Title: LYRM7 (Complex III assembly factor LYRM7) in Danio rerio

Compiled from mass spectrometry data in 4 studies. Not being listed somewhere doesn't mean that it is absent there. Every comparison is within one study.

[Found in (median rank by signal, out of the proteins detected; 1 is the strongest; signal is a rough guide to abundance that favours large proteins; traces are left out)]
* retina	no. 360 of 1300 (1 study)
* ventricle	no. 1300 of 5000 (1 study)
* brain	no. 540 of 800 (1 study)
* atrium	no. 1800 of 5300 (1 study)
* larval trunk	no. 2400 of 5700 (1 study)